# Sodium/nucleoside cotransporter 2 (Slc28a2) in Rattus norvegicus

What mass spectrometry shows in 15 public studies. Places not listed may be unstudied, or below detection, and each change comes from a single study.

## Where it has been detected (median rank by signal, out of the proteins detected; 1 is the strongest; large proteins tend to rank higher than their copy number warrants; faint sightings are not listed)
- biotube graft  rank 750 of 1600 (1 study)
- liver  rank 1600 of 4100 (5 studies, 1600 to 2300)
- heart left ventricle  rank 2100 of 3600 (2 studies, 1900 to 2300)
- heart  rank 2300 of 4300 (6 studies, 1200 to 4600)
- NR8383 cells  rank 3200 of 6000 (1 study)
- left ventricle  rank 3300 of 5400 (1 study)
- right atrium  rank 3500 of 5700 (1 study)
- left atrium  rank 3700 of 5600 (1 study)

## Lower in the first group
- angiotumoroids of primary rat breast tumor cells co-cultured with adipose-derived microvascular fragments in low-attachment culture vs spheroids of rat adipose-derived microvascular fragments grown in low-attachment culture; angiotumoroid (tumor cells plus microvascular fragments) vs microvascular fragment spheroid: 4.2-fold (n=4)